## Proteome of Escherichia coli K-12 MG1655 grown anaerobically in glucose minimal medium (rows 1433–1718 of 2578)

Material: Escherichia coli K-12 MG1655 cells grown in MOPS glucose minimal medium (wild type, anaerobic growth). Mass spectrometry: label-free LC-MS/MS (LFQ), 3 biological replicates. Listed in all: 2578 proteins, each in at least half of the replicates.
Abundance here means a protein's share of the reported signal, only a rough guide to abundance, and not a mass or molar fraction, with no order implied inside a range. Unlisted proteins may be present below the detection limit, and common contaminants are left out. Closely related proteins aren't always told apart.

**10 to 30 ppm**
acrD (Probable aminoglycoside efflux pump) [P24177]; ais (Lipopolysaccharide core heptose(II)-phosphate phosphatase) [Q8FFM4]; allE ((S)-ureidoglycine aminohydrolase) [P75713]; alsB (D-allose-binding periplasmic protein) [P39265]; amiC (N-acetylmuramoyl-L-alanine amidase AmiC) [P63884]; ampH (D-alanyl-D-alanine-carboxypeptidase/endopeptidase AmpH) [P0AD70]; anmK (Anhydro-N-acetylmuramic acid kinase) [Q8FH85]; appC (Cytochrome bd-II ubiquinol oxidase subunit 1) [P26459]; araF (L-arabinose-binding periplasmic protein) [A0A0H2V9F0]; astC (Succinylornithine transaminase) [P77581]; barA (Signal transduction histidine-protein kinase BarA) [P0AEC6]; basS (Sensor protein BasS) [P30844]; bioA (Adenosylmethionine-8-amino-7-oxononanoate aminotransferase) [P12995]; bisC (Biotin sulfoxide reductase) [A0A0H2VDH2]; blc (Outer membrane lipoprotein Blc) [P0A901]; btuR (Corrinoid adenosyltransferase) [P0A9H6]; c2455 (Putative peptide synthetase) [A0A0H2V8G4]; c3693 (PLP-dependent lyase/thiolase) [A0A0H2VAZ5]; c4760 (Transcriptional regulator) [A0A0H2VCL8]; c4771 (Putative carboxymethylenebutenolidase) [A0A0H2VCZ2]; c5057 (Putative Na(+)/H(+) exchanger yjcE) [A0A0H2VER5]; cca (Multifunctional CCA protein) [P06961]; clsA (Cardiolipin synthase A) [P0A6H9]; clsB (Cardiolipin synthase B) [Q8FJN9]; cmoB (tRNA U34 carboxymethyltransferase) [Q8FGQ5]; coaE (Dephospho-CoA kinase) [Q8FL55]; cpdA (3',5'-cyclic adenosine monophosphate phosphodiesterase CpdA) [P0AEW4]; csqR (HTH-type transcriptional repressor CsqR) [P32144]; cvrA (K(+)/H(+) antiporter NhaP2) [P76007].
cyaA (Adenylate cyclase) [Q8FBP0]; cyaY (Iron-sulfur cluster assembly protein CyaY) [Q8FBN9]; cydB (Cytochrome bd-I ubiquinol oxidase subunit 2) [P0ABK3]; cyoA (Cytochrome bo(3) ubiquinol oxidase subunit 2) [P0ABJ2]; cysW (Sulfate transport system permease protein CysW) [P0AEB1]; cytR (HTH-type transcriptional repressor CytR) [P0ACN8]; dadA (D-amino acid dehydrogenase) [P0A6J6]; dcm (Cytosine-specific methyltransferase) [A0A0H2V8A4]; deoD (Purine nucleoside phosphorylase DeoD-type) [Q8FA51]; dgcP (Diguanylate cyclase DgcP) [P76245]; dgt (Deoxyguanosinetriphosphate triphosphohydrolase) [P15723]; diaA (DnaA initiator-associating protein DiaA) [Q8FD98]; dinG (ATP-dependent DNA helicase DinG) [Q8FJN1]; dnaC (Replicative helicase loader DnaC) [P0AEF1]; dnaE (DNA polymerase III subunit alpha) [P10443]; dnaG (DNA primase) [Q8FDG5]; dsbG (Thiol:disulfide interchange protein DsbG) [P77202]; dusB (tRNA-dihydrouridine synthase B) [P0ABT6]; dxr (1-deoxy-D-xylulose 5-phosphate reductoisomerase) [P45568]; ebgR (Ebg operon repressor) [A0A0H2VCL7]; eco (Ecotin) [P23827]; efeO (Iron uptake system component EfeO) [Q8FJ35]; elaA (Protein ElaA) [P0AEH3]; entA (2,3-dihydro-2,3-dihydroxybenzoate dehydrogenase) [P15047]; epmA (Elongation factor P--(R)-beta-lysine ligase) [P0A8N8]; eptB (Kdo(2)-lipid A phosphoethanolamine 7''-transferase) [P37661]; fadA (3-ketoacyl-CoA thiolase FadA) [P21151]; fadB (Fatty acid oxidation complex subunit alpha) [Q8FBI2]; fadE (Acyl-coenzyme A dehydrogenase) [Q47146].
fadH (2,4-dienoyl-CoA reductase [(2E)-enoyl-CoA-producing]) [P42593]; feoB (Fe(2+) transporter FeoB) [P33650]; fetA (Probable iron export ATP-binding protein FetA) [P77279]; fimC (Chaperone protein FimC) [P59590]; folA (Dihydrofolate reductase) [P0ABQ5]; fpr (Flavodoxin/ferredoxin--NADP reductase) [A0A0H2VCW2]; frdC (Fumarate reductase subunit C) [P0A8Q1]; frlR (Probable fructoselysine utilization operon transcriptional repressor) [P45544]; fsaA (Fructose-6-phosphate aldolase 1) [P78055]; ftsB (Cell division protein FtsB) [Q8FEJ4]; fucO (Lactaldehyde reductase) [P0A9S1]; galT (Galactose-1-phosphate uridylyltransferase) [P09148]; gcvA (Glycine cleavage system transcriptional activator) [P0A9F7]; ggaR (HTH-type transcriptional regulator GgaR) [P0ACM6]; ghxP (Guanine/hypoxanthine permease GhxP) [P0AF52]; gloB (Hydroxyacylglutathione hydrolase GloB) [P0AC84]; gloC (Hydroxyacylglutathione hydrolase GloC) [P75849]; glpQ (glycerophosphodiester phosphodiesterase) [A0A0H2VAH7]; glrR (Transcriptional regulatory protein GlrR) [P0AFU4]; gudD (Glucarate dehydratase) [P0AES2]; hemA (Glutamyl-tRNA reductase) [P0A6X1]; hflD (High frequency lysogenization protein HflD) [P25746]; hlyD (Membrane fusion protein (MFP) family protein) [A0A0H2VCZ1]; hmp (Flavohemoprotein) [Q8FF30]; holE (DNA polymerase III subunit theta) [P0ABS9]; hslR (Heat shock protein 15) [P0ACG9]; hyaD (Hydrogenase 1 maturation protease) [P19930]; hyi (Hydroxypyruvate isomerase) [P30147]; hypD (Hydrogenase maturation factor HypD) [P24192].
ibaG (Acid stress protein IbaG) [P0A9W7]; ispA (Farnesyl diphosphate synthase) [P22939]; JW5934/JW5919/JW5902/… (Transposase InsC for insertion element IS2-11) [P0CF50]; JW5951/JW5936/JW5935/… (Transposase InsH for insertion sequence element IS5-18) [P0CE65]; kpsS (KpsS protein) [A0A0H2VCB2]; lolC (Lipoprotein-releasing system transmembrane protein LolC) [P0ADC4]; lolE (Lipoprotein-releasing system transmembrane protein LolE) [P75958]; lplA (Lipoate-protein ligase A) [Q8FA49]; lptE (LPS-assembly lipoprotein LptE) [P0ADC2]; lptF (Lipopolysaccharide export system permease protein LptF) [P0AF99]; lptM (LPS-assembly lipoprotein LptM) [P0ADN7]; lpxB (Lipid-A-disaccharide synthase) [P10441]; lpxM (Lipid A biosynthesis myristoyltransferase) [P24205]; ltaE (Low specificity L-threonine aldolase) [P75823]; malK (Maltose/maltodextrin import ATP-binding protein MalK) [Q8FB37]; malZ (Maltodextrin glucosidase) [A0A0H2V6U7]; manY (PTS system mannose-specific EIIC component) [P69802]; menC (o-succinylbenzoate synthase) [P29208]; menD (2-succinyl-5-enolpyruvyl-6-hydroxy-3-cyclohexene-1-carboxylate synthase) [Q8FFL1]; menF (Isochorismate synthase MenF) [A0A0H2VBG0]; mepA (Penicillin-insensitive murein endopeptidase) [Q8CVV4]; miaA (tRNA dimethylallyltransferase) [P16384]; mlaB (Intermembrane phospholipid transport system binding protein MlaB) [P64602]; mltC (Membrane-bound lytic murein transglycosylase C) [P0C067]; mltG (Endolytic murein transglycosylase) [P28306]; mntR (Transcriptional regulator MntR) [P0A9F2]; modA (Molybdate-binding protein ModA) [P37329]; modE (Transcriptional regulator modE) [A0A0H2V5C7]; moeB (Molybdopterin-synthase adenylyltransferase) [A0A0H2V7K5].
mraZ (Transcriptional regulator MraZ) [P65434]; mrdA (Peptidoglycan D,D-transpeptidase MrdA) [P0AD66]; mrr (Type IV methyl-directed restriction enzyme EcoKMrr) [P24202]; mscS (Small-conductance mechanosensitive channel) [P0C0S1]; msrA (Peptide methionine sulfoxide reductase MsrA) [Q8FAG4]; mtfA (Mlc titration factor A) [P76346]; mukE (Chromosome partition protein MukE) [P22524]; mutL (DNA mismatch repair protein MutL) [Q8FAK9]; nadK (NAD kinase) [P0A7B3]; nagA (N-acetylglucosamine-6-phosphate deacetylase) [P0AF18]; nagK (N-acetyl-D-glucosamine kinase) [Q8FIM5]; nanY (2,7-anhydro-N-acetylneuraminate hydratase) [P39353]; narJ (Nitrate reductase molybdenum cofactor assembly chaperone NarJ) [P0AF26]; nfi (Endonuclease V) [P68740]; nikD (Nickel import ATP-binding protein NikD) [P33593]; nikE (Nickel import ATP-binding protein NikE) [Q8FCM9]; nudE (ADP compounds hydrolase NudE) [P45799]; nudI (Nucleoside triphosphatase NudI) [Q8FFM5]; ompX (Outer membrane protein X) [P0A918]; panD (Aspartate 1-decarboxylase) [P0A791]; panE (2-dehydropantoate 2-reductase) [P0A9J4]; pcm (Protein-L-isoaspartate O-methyltransferase) [Q8FEJ8]; pdeK (Probable cyclic di-GMP phosphodiesterase PdeK) [P37649]; pdeN (Probable cyclic di-GMP phosphodiesterase PdeN) [P76446]; pdhR (Pyruvate dehydrogenase complex repressor) [P0ACM0]; phoB (Phosphate regulon transcriptional regulatory protein PhoB) [A0A0H2V4S2]; plaP (Low-affinity putrescine importer PlaP) [P0AA47]; plsX (Phosphate acyltransferase) [P65736]; potG (Putrescine transport ATP-binding protein PotG) [P31134].
pptA (Tautomerase PptA) [P31992]; preT (NAD-dependent dihydropyrimidine dehydrogenase subunit PreT) [P76440]; prmA (Ribosomal protein L11 methyltransferase) [P0A8T2]; proX (Glycine betaine/proline betaine-binding periplasmic protein) [P0AFM2]; proXp-y (Multifunctional Ser/Thr-tRNA deacylase ProXp-y) [P64483]; prpB (2-methylisocitrate lyase) [P77541]; prpD (2-methylcitrate dehydratase) [A0A0H2V4Q7]; pspB (Phage shock protein B) [P0AFN0]; puuR (HTH-type transcriptional regulator PuuR) [P0A9U6]; pxpC (5-oxoprolinase subunit C) [P75745]; qorB (Quinone oxidoreductase 2) [P39315]; queA (S-adenosylmethionine:tRNA ribosyltransferase-isomerase) [Q8FKC5]; rbbA (Ribosome-associated ATPase) [P37624]; rbn (Ribonuclease BN) [P0A8V0]; rbsA (Ribose import ATP-binding protein RbsA) [Q8FBS3]; rcnR (Transcriptional repressor RcnR) [P64531]; recR (Recombination protein RecR) [P0A7H7]; relB (Antitoxin RelB) [P0C079]; relE (mRNA interferase toxin RelE) [P0C077]; rep (ATP-dependent DNA helicase Rep) [P09980]; rihA (Pyrimidine-specific ribonucleoside hydrolase RihA) [P41409]; rimI ([Ribosomal protein bS18]-alanine N-acetyltransferase) [P0A945]; rlmD (23S rRNA (uracil(1939)-C(5))-methyltransferase RlmD) [P55135]; rlmE (Ribosomal RNA large subunit methyltransferase E) [P0C0R9]; rlmH (Ribosomal RNA large subunit methyltransferase H) [P0A8I9]; rluE (Ribosomal large subunit pseudouridine synthase E) [P75966]; rnk (Regulator of nucleoside diphosphate kinase) [P0AFW5]; rnt (Ribonuclease T) [P66681]; rpoE (ECF RNA polymerase sigma-E factor) [P0AGB7].
rpoS (RNA polymerase sigma factor RpoS) [P13445]; rsmG (Ribosomal RNA small subunit methyltransferase G) [P0A6U6]; rstA (Transcriptional regulatory protein RstA) [P52108]; ruvA (Holliday junction branch migration complex subunit RuvA) [P0A810]; sapA (Probable ABC transporter periplasmic-binding protein SapA) [Q47622]; sapF (Peptide transport system ATP-binding protein SapF) [P0AAH9]; sdaA (L-serine dehydratase 1) [P16095]; sixA (Phosphohistidine phosphatase SixA) [P76502]; smrB (Ribosome rescue factor SmrB) [P0A8B3]; sodB (Superoxide dismutase [Fe]) [P0AGD4]; speB (Agmatinase) [P60651]; sspB (Stringent starvation protein B) [P0AFZ3]; sufB (Iron-sulfur cluster assembly protein SufB) [P77522]; sufD (Iron-sulfur cluster assembly protein SufD) [P77689]; syd (Protein Syd) [P0A8U1]; tadA (tRNA-specific adenosine deaminase) [P68398]; tcdA (tRNA threonylcarbamoyladenosine dehydratase) [Q46927]; tdk (Thymidine kinase) [P23331]; tesA (Thioesterase 1/protease 1/lysophospholipase L1) [P0ADA2]; tilS (tRNA(Ile)-lysidine synthase) [Q8FL00]; torR (TorCAD operon transcriptional regulatory protein TorR) [P38684]; trmH (tRNA (guanosine(18)-2'-O)-methyltransferase) [P0AGJ2]; trpGD (Bifunctional protein TrpGD) [P00904]; tsaB (tRNA threonylcarbamoyladenosine biosynthesis protein TsaB) [P76256]; tus (DNA replication terminus site-binding protein) [Q8FHA8]; tusA (Sulfur carrier protein TusA) [P0A891]; ubiH (2-octaprenyl-6-methoxyphenol hydroxylase) [P25534]; ugpQ (Glycerophosphoryl diester phosphodiesterase) [A0A0H2VEA3]; uhpA (Transcriptional regulatory protein UhpA) [P0AGA7].
uidR (HTH-type transcriptional regulator UidR) [P0ACT7]; ulaR (HTH-type transcriptional regulator UlaR) [P0A9W1]; uppS (Ditrans,polycis-undecaprenyl-diphosphate synthase ((2E,6E)-farnesyl-diphosphate specific)) [P60473]; uxuB (D-mannonate oxidoreductase) [P39160]; waaQ (Lipopolysaccharide heptosyltransferase 3) [P25742]; xerC (Tyrosine recombinase XerC) [P0A8P7]; yafC (Uncharacterized HTH-type transcriptional regulator YafC) [P30864]; yafK (Putative L,D-transpeptidase YafK) [P0AA99]; yafV (Omega-amidase YafV) [Q47679]; yagG (Putative glycoside/cation symporter YagG) [P75683]; ybbA (Uncharacterized ABC transporter ATP-binding protein YbbA) [A0A0H2V4Y9]; ybbO (Uncharacterized oxidoreductase YbbO) [P0AFP5]; ybeL (Uncharacterized protein YbeL) [P0AAU0]; ybeY (Endoribonuclease YbeY) [Q8FJY3]; ybgC (Acyl-CoA thioester hydrolase YbgC) [P0A8Z4]; ybhK (Putative gluconeogenesis factor) [P75767]; ybiV (Sugar phosphatase YbiV) [P75792]; ybjD (Uncharacterized protein YbjD) [P75828]; ybjS (Uncharacterized protein YbjS) [P75821]; ycaK (Uncharacterized NAD(P)H oxidoreductase YcaK) [P43340]; ycdX (Probable phosphatase YcdX) [P75914]; yceI (Protein YceI) [Q8CW58]; yceM (Putative oxidoreductase YceM) [P75931]; ychN (Protein YchN) [A0A0H2V835]; yciE (Protein YciE) [P21363]; ycjF (UPF0283 membrane protein YcjF) [P0A8R8]; ycjG (L-Ala-D/L-Glu epimerase) [P51981]; ydbL (Probable chaperone-like protein YdbL) [P76076]; ydcJ (2-oxoadipate dioxygenase/decarboxylase) [P76097].
ydeI (Uncharacterized protein YdeI) [P31130]; ydjF (Uncharacterized HTH-type transcriptional regulator YdjF) [P77721]; yebG (Uncharacterized protein YebG) [P0ACZ0]; yebV (Uncharacterized protein YebV) [P64504]; yecM (Protein YecM) [P52007]; yedP (Mannosyl-3-phosphoglycerate phosphatase) [P76329]; yefM (Antitoxin YefM) [P69347]; yehZ (ABC-type glycine betaine transport system substrate-binding domain-containing protein) [A0A0H2V8W6]; yeiQ (Hypothetical oxidoreductase yeiQ) [A0A0H2V932]; yeiR (CobW C-terminal domain-containing protein) [A0A0H2VB92]; yejF (Hypothetical ABC transporter ATP-binding protein yejF) [A0A0H2V901]; yejM (Inner membrane protein YejM) [P0AD28]; yfcE (Phosphodiesterase YfcE) [P67096]; yfcF (Hypothetical GST-like protein yfcF) [A0A0H2V964]; yfcG (Disulfide-bond oxidoreductase YfcG) [P77526]; yfdI (Uncharacterized protein YfdI) [P76507]; yffB (Protein YffB) [P24178]; yfgD (Uncharacterized protein YfgD) [P76569]; yfhG (Alpha helix protein) [A0A0H2V9S2]; yfiQ (Protein lysine acetyltransferase) [A0A0H2V9T6]; ygdK (Sulfur acceptor protein CsdE) [A0A0H2VA52]; yggS (Pyridoxal phosphate homeostasis protein) [P67081]; yghZ (L-glyceraldehyde 3-phosphate reductase) [A0A0H2VB22]; ygiC (Putative acid--amine ligase YgiC) [P0ADT6]; ygiQ (UPF0313 protein YgiQ) [Q8FDK9]; ygiY (Sensor protein QseC) [A0A0H2VAX5]; yhcM (Cell division protein ZapE) [A0A0H2VCV6]; yhdE (dTTP/UTP pyrophosphatase) [P25536]; yhjD (Inner membrane protein YhjD) [P37642].
yhjL (Cellulose synthase operon protein C) [A0A0H2VBS4]; yiaJ (DNA-binding transcriptional repressor YiaJ) [P37671]; yigA (DUF484 domain-containing protein) [A0A0H2VFA6]; yigL (Pyridoxal phosphate phosphatase YigL) [P27848]; yihX (glucose-1-phosphatase) [A0A0H2VCT9]; yiiQ (Uncharacterized protein YiiQ) [P32160]; yjbB (Putative inorganic phosphate export protein YjbB) [P0AF43]; yjbD (Uncharacterized protein YjbD) [P32685]; yjdN (Protein YjdN) [P16681]; yjfJ (Uncharacterized protein YjfJ) [P0AF79]; yjfP (Esterase YjfP) [P39298]; yjjU (Uncharacterized protein YjjU) [P39407]; yjjX (Inosine/xanthosine triphosphatase) [P39411]; ynfB (UPF0482 protein YnfB) [P76170]; ynjB (Protein YnjB) [P76223]; yoaC (Uncharacterized protein YoaC) [P64490]; yohF (Uncharacterized oxidoreductase YohF) [P33368]; ypdB (Transcriptional regulatory protein YpdB) [P0AE39]; ypeA (Acetyltransferase YpeA) [P76539]; yqaB (Fructose-1-phosphate/6-phosphogluconate phosphatase) [A0A0H2V9X9]; yqhC (HTH-type transcriptional regulator YqhC) [Q46855]; yqjE (Inner membrane protein YqjE) [P64585]; yraR (Putative NAD(P)-binding protein YraR) [P45469]; yrfG (GMP/IMP nucleotidase YrfG) [P64636]; zapD (Cell division protein ZapD) [Q8FL56].